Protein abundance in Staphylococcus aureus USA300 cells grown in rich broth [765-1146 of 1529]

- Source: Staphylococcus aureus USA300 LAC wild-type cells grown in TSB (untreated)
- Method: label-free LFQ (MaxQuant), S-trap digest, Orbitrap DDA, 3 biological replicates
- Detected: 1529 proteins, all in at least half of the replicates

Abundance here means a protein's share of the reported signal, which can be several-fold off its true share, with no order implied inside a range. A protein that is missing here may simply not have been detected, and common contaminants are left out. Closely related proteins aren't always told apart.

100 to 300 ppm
ATP-dependent helicase/nuclease subunit A (addA); 3-dehydroquinate synthase (aroB); Putative competence-damage inducible protein (cinA); Serine acetyltransferase (cysE); 4-hydroxy-tetrahydrodipicolinate synthase (dapA); 3'-5' exonuclease DinG (dinG); Carboxylesterase (est); Tributyrin esterase (estA); 7,8-dihydroneopterin aldolase (folB); DNA translocase FtsK (ftsK); Ketol-acid reductoisomerase (NADP(+)) (ilvC); Lipoteichoic acid synthase (ltaS); tRNA modification GTPase MnmE (mnmE).
Transcriptional regulator MraZ (mraZ); PTS system mannitol-specific EIICB component (mtlF); DNA mismatch repair protein MutL (mutL); Oligopeptide ABC transporter, ATP-binding protein (oppD); Oligopeptide ABC transporter, ATP-binding protein (oppF); Penicillin-binding protein 1 (pbpA); Phenol-soluble modulin alpha 4 peptide (psmA4); S-adenosylmethionine:tRNA ribosyltransferase-isomerase (queA); DNA repair protein RadA (radA); Formate dehydrogenase (SAUSA300_0179); Acyl-CoA synthetase (SAUSA300_0181); TIGR01741 family protein (SAUSA300_0293); TIGR01741 family protein (SAUSA300_0298).
PTS EIIB type-2 domain-containing protein (SAUSA300_0331); ABC transporter, ATP-binding protein (SAUSA300_0352); Tetrapyrrole methylase family protein (SAUSA300_0483); PIN domain protein (SAUSA300_0512); Deoxynucleoside kinase family protein (SAUSA300_0541); Putative iron compound ABC transporter, iron compound-binding protein (SAUSA300_0598); Iron-dependent repressor (SAUSA300_0621); Transcriptional regulator, LysR family (SAUSA300_0658); Uncharacterized protein (SAUSA300_0668); Glycerate kinase family protein (SAUSA300_0726); Nucleotide-binding protein SAUSA300_0748 (SAUSA300_0748); Gluconeogenesis factor (SAUSA300_0749); Phage capsid protein (SAUSA300_0812).
Putative adenylate cyclase (SAUSA300_0905); GTP pyrophosphokinase (SAUSA300_0907); Putative membrane protein (SAUSA300_0913); Putative lipoprotein (SAUSA300_0992); DUF4064 domain-containing protein (SAUSA300_1003); RNA methyltransferase, TrmH family (SAUSA300_1036); Uncharacterized protein (SAUSA300_1057); Protein phosphatase 2C domain protein (SAUSA300_1112); Ribosome biogenesis GTPase A (SAUSA300_1136); Hydrolase, alpha/beta hydrolase fold family (SAUSA300_1194); PhiSLT ORF104a-like protein, repressor (SAUSA300_1434); Iron transporter (SAUSA300_1532); Uncharacterized protein (SAUSA300_1581).
ATPase, AAA family (SAUSA300_1584); Uncharacterized protein (SAUSA300_1650); Aminotransferase, class V (SAUSA300_1669); Serine hydrolase family protein (SAUSA300_1780); Putative multidrug export ATP-binding/permease protein SAUSA300_1847 (SAUSA300_1847); UPF0340 protein SAUSA300_2068 (SAUSA300_2068); DUF2529 domain-containing protein (SAUSA300_2080); DUF2750 domain-containing protein (SAUSA300_2085); SAP domain protein (SAUSA300_2101); Siderophore biosynthesis protein (SAUSA300_2138); Zinc-type alcohol dehydrogenase-like protein (SAUSA300_2146); Lactose phosphotransferase system repressor (SAUSA300_2261); Uncharacterized protein (SAUSA300_2378).
DUF1801 domain-containing protein (SAUSA300_2394); Hydrolase, MutT/nudix family (SAUSA300_2432); Putative N-acetyltransferase (SAUSA300_2631); Uncharacterized protein (SAUSA300_pUSA010004); Regulatory protein Spx (spxA); DNA-3-methyladenine glycosidase (tag); Teichoic acid biosynthesis protein X (tagX); Thymidylate kinase (tmk); tRNA N6-adenosine threonylcarbamoyltransferase (tsaD); Uridine kinase (udk).

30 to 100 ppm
Acylphosphatase (acyP); ATP-dependent helicase/deoxyribonuclease subunit B (addB); Accessory gene regulator protein B (agrB); Accessory gene regulator protein C (agrC); L-asparaginase (ansA); Ribulokinase (araB); Carbamate kinase 3 (arcC3); Signal transduction histidine-protein kinase ArlS (arlS); Shikimate dehydrogenase (NADP(+)) (aroE); 6-phospho-beta-glucosidase (bglA); Alpha-acetolactate decarboxylase (budA); Clumping factor B (clfB); Cardiolipin synthase (cls); Type II pantothenate kinase (coaW); Competence transcription factor (comK); Copper-exporting P-type ATPase (copA); Copper chaperone CopZ (copZ); 4,4'-diapophytoene synthase (crtM); Transcriptional regulator CtsR (ctsR).
Probable inorganic carbon transporter subunit DabA (dabA); Diadenylate cyclase (dacA); 4-hydroxy-tetrahydrodipicolinate reductase (dapB); Cell division protein DivIB (divIB); D-alanyl carrier protein (dltC); Replicative DNA helicase (dnaB); DNA polymerase III subunit alpha (dnaE); DNA primase (dnaG); Lactonase drp35 (drp35); D-aminoacyl-tRNA deacylase (dtd); Probable GTP-binding protein EngB (engB); Type VII secretion system protein EssB (essB); Folylpolyglutamate synthase (folC); Type-1 mutarotase (galM); Lipid II isoglutaminyl synthase (glutamine-hydrolyzing) subunit GatD (gatD); Glycerol uptake operon antiterminator regulatory protein (glpP); Glutamate synthase, large subunit (gltB); Histidinol-phosphate aminotransferase (hisC); Type I restriction-modification enzyme, S subunit (hsdS).
ATP-dependent protease subunit HslV (hslV); Acetolactate synthase (ilvB); Heme oxygenase (staphylobilin-producing) 2 (isdI); DNA-binding response regulator, KdpE (kdpE); LexA repressor (lexA); Triacylglycerol lipase (lip); Endoribonuclease MazF (mazF); Protein-arginine kinase (mcsB); 2-succinyl-5-enolpyruvyl-6-hydroxy-3-cyclohexene-1-carboxylate synthase (menD); Cystathionine gamma-synthase (metB); Methionine import ATP-binding protein MetN 1 (metN1); Na(+)/H(+) antiporter subunit A1 (mnhA1); Membrane-embedded CAAX protease MroQ (mroQ); Peptide methionine sulfoxide reductase regulator MsrR (msrR); Mannitol-specific phosphotransferase enzyme IIA component (mtlA); Endonuclease MutS2 (mutS2); Diphosphomevalonate decarboxylase (mvaD); NAD kinase (nadK); Glucosamine-6-phosphate deaminase (nagB).
N-acetylneuraminate lyase (nanA); Putative N-acetylmannosamine-6-phosphate 2-epimerase (nanE); Respiratory nitrate reductase, beta subunit (narH); Oligopeptide permease, peptide-binding protein (opp-1A); Oligopeptide ABC transporter, permease protein (oppC); Glycine betaine transporter opuD (opuD); 2-dehydropantoate 2-reductase (panE); Penicillin-binding protein 4 (pbp4); Peroxide-responsive repressor PerR (perR); CDP-diacylglycerol--glycerol-3-phosphate 3-phosphatidyltransferase (pgsA); Spermidine/putrescine import ATP-binding protein PotA (potA); Primosomal protein N (priA); Ribosomal protein L11 methyltransferase (prmA); Phenol-soluble modulin alpha 1 peptide (psmA1/psmA2); Peptidyl-tRNA hydrolase (pth); Low molecular weight protein-tyrosine-phosphatase PtpA (ptpA); 5-oxoprolinase subunit A (pxpA); Uracil transporter (pyrP); NADPH-dependent 7-cyano-7-deazaguanine reductase (queF).
Ribosome-binding factor A (rbfA); ATP-dependent RecD-like DNA helicase (recD2); DNA replication and repair protein RecF (recF); Single-stranded-DNA-specific exonuclease RecJ (recJ); Recombination protein RecR (recR); Regulatory protein RecX (recX); Riboflavin biosynthesis protein RibBA (ribBA); Riboflavin biosynthesis protein RibD (ribD); Ribosome maturation factor RimM (rimM); Ribosomal RNA large subunit methyltransferase H (rlmH); Probable dual-specificity RNA methyltransferase RlmN (rlmN); HTH-type transcriptional regulator rot (rot); Large ribosomal subunit protein bL28 (rpmB); RNA polymerase sigma factor (rpoF); Ribosomal silencing factor RsfS (rsfS); Small ribosomal subunit biogenesis GTPase RsgA (rsgA); Ribosomal RNA small subunit methyltransferase G (rsmG); Holliday junction branch migration complex subunit RuvA (ruvA); Putative homoserine O-acetyltransferase (SAUSA300_0012).
Alcohol dehydrogenase (SAUSA300_0055); TIGR04141 family sporadically distributed protein (SAUSA300_0081); Transcriptional regulator, LysR family domain protein (SAUSA300_0093); AAA_12 domain-containing protein (SAUSA300_0097); Transcriptional regulator, GntR family (SAUSA300_0137); ABC transporter domain-containing protein (SAUSA300_0174); Putative lipoprotein (SAUSA300_0175); Oxidoreductase, Gfo/Idh/MocA family (SAUSA300_0212); AP_endonuc_2 domain-containing protein (SAUSA300_0214); 6-phosphogluconate dehydrogenase, decarboxylating (SAUSA300_0226); Putative teichoic acid biosynthesis protein F (SAUSA300_0248); ABC transporter, permease protein (SAUSA300_0308); ABC transporter ATP-binding protein (SAUSA300_0309); Bac_luciferase domain-containing protein (SAUSA300_0339); FMN-dependent NADPH-azoreductase (SAUSA300_0340); Acetyltransferase, GNAT family (SAUSA300_0343); Mechanosensitive ion channel family protein (SAUSA300_0362); Putative phosphoglycerate mutase family protein (SAUSA300_0375); Uncharacterized protein (SAUSA300_0384).
FAD/NAD(P)-binding Rossmann fold Superfamily (SAUSA300_0394); Cytosolic protein (SAUSA300_0420); Hydrolase_4 domain-containing protein (SAUSA300_0430); MutT/nudix family protein (SAUSA300_0440); Acetyltransferase, GNAT family (SAUSA300_0451); PSP1 C-terminal domain-containing protein (SAUSA300_0462); Putative endoribonuclease L-PSP (SAUSA300_0474); S4 RNA-binding domain-containing protein (SAUSA300_0484); Excinuclease ABC subunit B (SAUSA300_0508); NYN domain-containing protein (SAUSA300_0518); Methyltransferase small domain (SAUSA300_0526); Amidohydrolase (SAUSA300_0534); Glycosyl transferase, group 1 family protein (SAUSA300_0549); DUF1806 family protein (SAUSA300_0553); HAD-superfamily hydrolase, subfamily IA, variant 1 (SAUSA300_0557); Putative Pyridine nucleotide-disulphide oxidoreductase (SAUSA300_0576); LXG domain-containing protein (SAUSA300_0579); Acetyltransferase, GNAT family (SAUSA300_0591); Uncharacterized protein (SAUSA300_0602).
Hydrolase, alpha/beta hydrolase fold family (SAUSA300_0604); Teichoic acid biosynthesis protein D (SAUSA300_0628); DUF2179 domain-containing protein (SAUSA300_0632); Acetyltransferase, GNAT family (SAUSA300_0643); Putative hemolysin (SAUSA300_0687); 6-carboxy-5,6,7,8-tetrahydropterin synthase (SAUSA300_0696); AHS1 domain-containing protein (SAUSA300_0701); Urea amidolyase-related protein (SAUSA300_0702); ABC transporter, ATP-binding protein (SAUSA300_0704); Putative lipid kinase SAUSA300_0711 (SAUSA300_0711); Amino acid/peptide transporter (Peptide:H+ symporter) (SAUSA300_0712); YigZ family protein (SAUSA300_0732); TPR domain protein (SAUSA300_0746); Glycolytic operon regulator (SAUSA300_0755); Acetyltransferase, GNAT family (SAUSA300_0785); Nitroreductase family protein (SAUSA300_0788); Transcriptional regulator, Cro/CI family (SAUSA300_0803); SUF system FeS assembly protein, NifU family (SAUSA300_0821); 5-nucleotidase family protein (SAUSA300_0828).
DUF1027 domain-containing protein (SAUSA300_0830); Cytosolic protein (SAUSA300_0831); Disulfide oxidoreductase (SAUSA300_0840); Kinase (SAUSA300_0856); YbhB/YbcL family Raf kinase inhibitor-like protein (SAUSA300_0882); UPF0738 protein SAUSA300_0906 (SAUSA300_0906); 5 nucleotidase family protein (SAUSA300_0925); DUF2187 domain-containing protein (SAUSA300_0931); Cell division protein ZapA (SAUSA300_1040); DNA polymerase beta (SAUSA300_1042); YggT family protein (SAUSA300_1084); 3-dmu-9_3-mt domain-containing protein (SAUSA300_1100); Putative lipoprotein (SAUSA300_1106); YlxR domain-containing protein (SAUSA300_1160); Ribosomal protein L7Ae (SAUSA300_1161); Transcriptional regulator, GntR family (SAUSA300_1170); DUF3388 domain-containing protein (SAUSA300_1174); HTH cro/C1-type domain-containing protein (SAUSA300_1175); Pyruvate ferredoxin oxidoreductase, beta subunit (SAUSA300_1183).
Thiamine_BP domain-containing protein (SAUSA300_1184); Putative aluminium resistance protein (SAUSA300_1199); Cardiolipin synthase (SAUSA300_1216); Gamma-aminobutyrate permease (SAUSA300_1231); 4HBT domain-containing protein (SAUSA300_1247); Putative membrane protein (SAUSA300_1254); Uncharacterized hydrolase SAUSA300_1291 (SAUSA300_1291); Putative 5-3 exonuclease (SAUSA300_1332); Putative DNA replication protein DnaD (SAUSA300_1344); Glycosyl transferase, group 1 family protein (SAUSA300_1349); TPR_REGION domain-containing protein (SAUSA300_1354); Polyprenyl synthetase (SAUSA300_1359); Heptaprenyl pyrophosphate synthase subunit A (SAUSA300_1361); PhiSLT ORF204-like protein (SAUSA300_1437); Uncharacterized protein (SAUSA300_1440); Glyoxalase family protein (SAUSA300_1458); Alkaline shock protein 23 (SAUSA300_1474); Putative lipoprotein (SAUSA300_1492); Lactamase_B domain-containing protein (SAUSA300_1505).
CBS domain pair protein (SAUSA300_1524); NfeD domain-containing protein (SAUSA300_1534); Hydrolase, HAD-superfamily, subfamily IIIA (SAUSA300_1557); Putative urea amidolyase (SAUSA300_1565); UPF0473 protein SAUSA300_1572 (SAUSA300_1572); Putative pre-16S rRNA nuclease (SAUSA300_1573); Bacterial luciferase family protein (SAUSA300_1580); Uncharacterized protein (SAUSA300_1623); Replication initiation and membrane attachment protein (SAUSA300_1631); CBS domain protein (SAUSA300_1651); OsmC/Ohr family protein (SAUSA300_1668); UPF0354 protein SAUSA300_1689 (SAUSA300_1689); NAD_binding_9 domain-containing protein (SAUSA300_1716); LYZ2 domain-containing protein (SAUSA300_1720); Uncharacterized protein (SAUSA300_1744); Putative ABC transporter protein EcsB (SAUSA300_1785); HTH cro/C1-type domain-containing protein (SAUSA300_1797); Uncharacterized protein (SAUSA300_1802); Putative tRNA (cytidine(34)-2-O)-methyltransferase (SAUSA300_1805).
Amino acid ABC transporter, permease/substrate-binding protein (SAUSA300_1808); D-isomer specific 2-hydroxyacid dehydrogenase family protein (SAUSA300_1843); Nucleoside triphosphate/diphosphate phosphatase (SAUSA300_1848); Putative ABC transporter, ATP-binding protein (SAUSA300_1852); DUF2154 domain-containing protein (SAUSA300_1867); His repressor (SAUSA300_1888); Staphopain A (SAUSA300_1890); UPF0316 protein SAUSA300_1892 (SAUSA300_1892); Pectate_lyase_3 domain-containing protein (SAUSA300_1898); Uncharacterized protein (SAUSA300_1908); Putative membrane protein (SAUSA300_1910); Endoribonuclease MazF (SAUSA300_1971); Probable succinyl-diaminopimelate desuccinylase (SAUSA300_1976); Nitroreductase family protein (SAUSA300_1986); DNA mismatch repair protein-like protein (SAUSA300_2001); TsaD domain-containing protein (SAUSA300_2004); HD domain protein (SAUSA300_2045); ATP-grasp domain-containing protein (SAUSA300_2086); DUF393 domain-containing protein (SAUSA300_2093).
Lytic regulatory protein (SAUSA300_2100); Alpha/beta hydrolase (SAUSA300_2148); Aldo/keto reductase family protein (SAUSA300_2159); Uncharacterized hydrolase SAUSA300_2163 (SAUSA300_2163); Uncharacterized protein (SAUSA300_2169); N-acetyltransferase domain-containing protein (SAUSA300_2209); Inosine-uridine preferring nucleoside hydrolase (SAUSA300_2234); DUF4870 domain-containing protein (SAUSA300_2252); Inositol monophosphatase family protein (SAUSA300_2260); Phosphosugar-binding transcriptional regulator, RpiR family (SAUSA300_2264); Phosphosugar-binding transcriptional regulator (SAUSA300_2271); Peptidase, M20/M25/M40 family (SAUSA300_2276); Putative membrane protein (SAUSA300_2287); DUF805 domain-containing protein (SAUSA300_2289); Uncharacterized protein (SAUSA300_2295); Uncharacterized protein (SAUSA300_2297); CDP-glycerol glycerophosphotransferase family protein (SAUSA300_2314); Ferredoxin--NADP reductase (SAUSA300_2319); Transcription regulatory protein (SAUSA300_2326).
DUF3139 domain-containing protein (SAUSA300_2330); Heat shock protein (SAUSA300_2332); Nitrate reductase (quinone) (SAUSA300_2343); Zn-binding lipoprotein adcA-like protein (SAUSA300_2351); Putative mRNA interferase YoeB (SAUSA300_2352); Putative lipoprotein (SAUSA300_2354); Peptidase_C39_2 domain-containing protein (SAUSA300_2381); Putative Na+/H+ antiporter (SAUSA300_2384); NAD dependent epimerase/dehydratase family protein (SAUSA300_2387); Putative membrane protein (SAUSA300_2398); ABC transporter, ATP-binding protein (SAUSA300_2399); Putative mRNA interferase YoeB (SAUSA300_2401); Glu_synthase domain-containing protein (SAUSA300_2404); Glyoxalase family protein (SAUSA300_2461); Transcriptional regulator, LysR family (SAUSA300_2480); D-lactate dehydrogenase (SAUSA300_2496); Aminotransferase (SAUSA300_2497); Acetyltransferase, GNAT family (SAUSA300_2505); NmrA domain-containing protein (SAUSA300_2513).
DUF4176 domain-containing protein (SAUSA300_2522); HTH-type transcriptional regulator (SAUSA300_2547); Sulfite reductase flavoprotein (SAUSA300_2554); Putative transcriptional regulator (SAUSA300_2563); Isochorismatase family protein (SAUSA300_2580); Flavin_Reduct domain-containing protein (SAUSA300_2590); DoxX family protein (SAUSA300_2592); Na(+)/dicarboxylate symporter (SAUSA300_2627); Cold shock protein CspA (SAUSA300_2639); Nuclease SbcCD subunit C (sbcC); Siderophore biosynthesis protein, IucC family (sbnC); Iron-sulfur cluster repair protein ScdA (scdA); Segregation and condensation protein A (scpA); L-serine dehydratase (sdaAB); Serine-aspartate repeat-containing protein D (sdrD); Serine-aspartate repeat-containing protein E (sdrE); Cell division protein SepF (sepF); Spermidine N(1)-acetyltransferase (speG); Serine-rich adhesin for platelets (sraP).
Sortase (srtA); N-acetylglucosaminyldiphosphoundecaprenol N-acetyl-beta-D-mannosaminyltransferase (tagA); Teichoic acids export ATP-binding protein TagH (tagH); Ribitol-5-phosphate cytidylyltransferase (tarI); Membrane-associated protein TcaA (tcaA); Transcriptional regulator TcaR (tcaR); Thymidine kinase (tdk); Biofilm operon icaADBC HTH-type negative transcriptional regulator IcaR (tetR); Probable tRNA sulfurtransferase (thiI); Alpha,alpha-phosphotrehalase (treC); PTS system, trehalose-specific IIBC component (treP); tRNA (guanine-N(7)-)-methyltransferase (trmB); Uracil-DNA glycosylase (ung); Isoprenyl transferase (uppS); Urease subunit alpha (ureC); Urease accessory protein UreE (ureE); ABC transporter, ATP-binding protein (vga); Sensor protein kinase WalK (walK); Probable cell division protein WhiA (whiA).
Tyrosine recombinase XerD (xerD); Exodeoxyribonuclease 7 large subunit (xseA); Cys-tRNA(Pro)/Cys-tRNA(Cys) deacylase (ybaK).